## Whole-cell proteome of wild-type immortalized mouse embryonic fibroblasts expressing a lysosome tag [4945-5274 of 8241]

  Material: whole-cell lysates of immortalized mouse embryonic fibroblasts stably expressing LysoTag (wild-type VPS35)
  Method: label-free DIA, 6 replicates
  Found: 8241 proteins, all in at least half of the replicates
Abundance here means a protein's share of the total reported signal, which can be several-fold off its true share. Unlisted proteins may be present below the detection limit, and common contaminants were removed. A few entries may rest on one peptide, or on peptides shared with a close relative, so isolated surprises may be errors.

gene	amount (ppm)	detected in
Mtif3	12	6/6
Gfm2	12	6/6
Orc1	12	6/6
Hemk2	12	6/6
Nsmce1	12	6/6
Polr3c	12	6/6
Parp10	12	6/6
Shroom4	12	6/6
Rabl3	12	6/6
Naf1	12	6/6
Arsk	12	6/6
Serinc1	12	6/6
Uvrag	12	6/6
Rbm15b	12	6/6
Tmem258	12	6/6
Elof1	12	6/6
Adgrl3	12	6/6
Ttc9c	12	6/6
Wwox	12	6/6
Smarca2	12	6/6
Fmc1	12	6/6
Sirpa	12	6/6
Ndst1	12	6/6
Snx8	12	6/6
Mau2	12	6/6
Lztfl1	12	6/6
Brd7	12	6/6
Tpcn2	12	6/6
Shisa4	12	6/6
Tor2a	12	6/6
Bud13	12	6/6
Spc25	12	6/6
Vangl1	12	6/6
Cdkal1	12	6/6
Eml3	12	6/6
Alkbh3	12	6/6
Ca5b	12	6/6
Tmem192	12	6/6
Rbsn	12	6/6
Abl2	12	6/6
Nkrf	12	6/6
Rnf31	12	6/6
Scrn2	12	6/6
Ift52	12	6/6
Arih2	12	6/6
Commd3	12	6/6
Fuca2	12	6/6
Prr12	12	6/6
Fbxw11	12	6/6
Usf2	12	6/6
Eif1ad	12	6/6
Rilpl2/Rilpl1	12	6/6
Tspyl1	12	6/6
Cgas	12	6/6
Ctrb1	12	6/6
Ttc5	12	6/6
Nme3	12	6/6
Arhgap31	12	6/6
Dis3l2	12	6/6
Snip1	12	6/6
Slc12a9	12	6/6
Jund	12	6/6
Foxc1	12	6/6
Cxcl15	11	6/6
Chd2/Chd1	11	6/6
Wdr81	11	6/6
Suds3	11	6/6
Rufy2	11	6/6
Hook2	11	6/6
Usp3	11	6/6
Sufu	11	6/6
Trafd1	11	6/6
Zmym4	11	6/6
Pole	11	6/6
Ccdc167	11	6/6
Rbm33	11	6/6
Trim27	11	6/6
Sgf29	11	6/6
Arl6ip4	11	6/6
Coq9	11	6/6
Tfb1m	11	6/6
Kcmf1	11	6/6
Btrc/Fbxw11	11	6/6
Uckl1	11	6/6
B4galt7	11	6/6
Maco1	11	6/6
Sh2b1	11	6/6
B9d1	11	6/6
Tmem9b	11	6/6
Aars2	11	6/6
Vps33b	11	6/6
Magi3	11	6/6
Cnot8	11	6/6
Dmxl1	11	6/6
Pus10	11	6/6
Cep43	11	6/6
Tma16	11	6/6
Aven	11	6/6
Med12	11	6/6
Tmem230	11	6/6
Gramd4	11	6/6
Gpr107	11	6/6
Mrgbp	11	6/6
Taf6	11	6/6
Aar2	11	6/6
Arl6ip1	11	6/6
Slc35b3	11	6/6
Tlk2/Tlk1	11	6/6
Pank4	11	6/6
Exoc6b	11	6/6
Atp2b2	11	6/6
Eny2	11	6/6
Cks2	11	6/6
Pbx2/Pbx1	11	6/6
Eif2ak4	11	6/6
Rusf1	11	6/6
Lrrfip2	11	6/6
Sec22a	11	6/6
Clcn4	11	6/6
Ikbkg	11	6/6
Fxyd5	11	6/6
Spty2d1	11	6/6
Mlh1	11	6/6
Cox7a2	11	6/6
Zbtb7a	11	6/6
Kcnk2	11	6/6
Sytl2	11	6/6
Znf22	11	6/6
Abitram	11	6/6
Gstm2	11	6/6
Fsaf1	11	6/6
Get1	11	6/6
Pstpip2	11	6/6
Fbxo4	11	6/6
Znf106	11	6/6
Qpctl	11	6/6
Syde1	11	6/6
Pfdn6	11	6/6
Fem1c	11	6/6
Q9CRC3	11	6/6
Zdhhc17	11	6/6
Cmtm4	11	6/6
Dstyk	11	6/6
Ptdss1	11	6/6
Ifrd1	11	6/6
Ca9	11	6/6
Cdk12/Cdk13	11	6/6
Dtx2	11	6/6
Zfyve1	11	6/6
Parg	11	6/6
Nudt2	11	6/6
Tcf19	11	6/6
Tonsl	11	6/6
Ncdn	11	6/6
Serf2	11	6/6
Ephb4	11	6/6
Ncaph2	11	6/6
Gpc6	11	6/6
Ints14	11	6/6
Ccnh	11	6/6
Mgme1	11	6/6
Wdr55	11	6/6
Tcf7l2/Tcf7l1	11	6/6
Cnep1r1	11	6/6
Bltp3b	11	6/6
G6pc3	11	6/6
Paat	11	6/6
Taf6l	11	6/6
Smarcal1	11	6/6
Tefm	11	6/6
Efnb1	11	6/6
Tle3	11	6/6
Cebpzos	11	6/6
Sema4c	11	6/6
Runx3	11	6/6
Arhgef28	11	6/6
Uqcc5	11	6/6
Mlst8	11	6/6
Unc119	11	6/6
Snx33	11	6/6
Slc19a2	11	6/6
Snx30	11	6/6
Abr	11	6/6
Srxn1	11	6/6
Osbpl5	11	6/6
Hsdl1	11	6/6
Scaf4	11	6/6
Camsap2	11	6/6
Yeats2	11	6/6
Cnot4	11	6/6
Ccn4	11	6/6
Tnrc6b	11	6/6
Polrmt	11	6/6
Stx17	11	6/6
Acap2	11	6/6
Sap130	11	6/6
Mib1	11	6/6
Smg5	11	6/6
Ccdc51	11	6/6
Fbxo38	11	6/6
Nt5dc1	11	6/6
Lmbrd1	11	6/6
Tigar	11	6/6
Trappc2	11	6/6
Aasdhppt	11	6/6
Irgq	11	6/6
Haus8	11	6/6
Tfeb	11	6/6
Cetn3	11	6/6
Reln	11	6/6
Krit1	11	6/6
Mvb12a	11	6/6
Optn	11	6/6
Pald1	11	6/6
Gsta4	11	6/6
Uqcc2	11	6/6
Tinf2	11	6/6
Gpr39	11	6/6
Eya3	11	6/6
Wnk2/Wnk3	11	3/6
Ell	11	6/6
Cldnd1	11	6/6
Kmt2d	11	6/6
Ift27	11	6/6
Renbp	11	6/6
Nt5c3a	11	6/6
Adi1	11	6/6
Htatip2	11	6/6
Q8WUR0	11	6/6
Gstt3	11	6/6
Mrpl51	11	6/6
Stat6	11	6/6
Chsy1	11	6/6
Lipt1	11	6/6
Dlg3	11	6/6
Rdh12	11	6/6
Wdr76	11	6/6
Rgs19	11	6/6
Cd82	11	6/6
Smurf2	11	6/6
Prkd1	11	6/6
Kyat3	11	6/6
Ube2f	11	6/6
Rps6ka5	11	6/6
Tgfbr2	11	6/6
Mios	11	6/6
Epn3	11	6/6
Chuk	11	6/6
Noa1	10	6/6
Gemin2	10	6/6
Lrrc42	10	6/6
Prkrip1	10	6/6
Pik3cb	10	6/6
Rimoc1	10	6/6
Nxt1	10	6/6
Ctif	10	6/6
Ghdc	10	6/6
Cwf19l2	10	6/6
Stk25	10	6/6
Slc9a8	10	6/6
Wdr44	10	6/6
Clybl	10	6/6
Timp2	10	6/6
Ggps1	10	6/6
Slc7a2	10	6/6
Dhps	10	6/6
Slc23a2	10	6/6
Cwc25	10	6/6
Abcd1	10	6/6
Clcn3/Clcn4/Clcn5	10	6/6
Stard13	10	6/6
Slc35a3	10	6/6
Pdzd11	10	6/6
Cenpc	10	6/6
Rbck1	10	6/6
Ptcd2	10	6/6
Itprid2	10	6/6
Slc30a1	10	6/6
Foxc2	10	6/6
Coch	10	6/6
Rbm12b2/Rbm12b1	10	6/6
Ifit2	10	6/6
Akap9	10	6/6
Eps8l2	10	6/6
Nfyb	10	6/6
Fut8	10	6/6
Zfyve21	10	6/6
Lrrc8b/Lrrc8e/Lrrc8a/…	10	6/6
Derpc	10	6/6
Raf1	10	6/6
Xrcc4	10	6/6
Sp2	10	6/6
Egr1	10	6/6
Dyrk1a	10	6/6
Crlf3	10	6/6
Gclc	10	6/6
Commd9	10	6/6
Taok2	10	6/6
Cdk13	10	6/6
Snx11	10	6/6
Aff4	10	6/6
Chek1	10	6/6
Trappc12	10	6/6
Fbn2	10	6/6
DSCC1	10	6/6
Etnk1	10	6/6
Rfk	10	6/6
Psrc1	10	6/6
Atpaf2	10	6/6
Helb	10	6/6
Mrpl34	10	6/6
Nbr1	10	6/6
Ca13	10	6/6
Grm1	10	6/6
Tab2	10	6/6
Stxbp2	10	6/6
Igfbp4	10	6/6
Gle1	10	6/6
Skt	10	6/6
Tmem45a	10	6/6
Depdc5	10	6/6
Anpep	10	6/6
Calcoco1	10	6/6
Q3TQI7	10	6/6
Vamp5	10	6/6
Stx6	10	6/6
Pcnt	10	6/6
Iqcb1	10	6/6
Tgoln1	10	6/6
Pptc7	10	6/6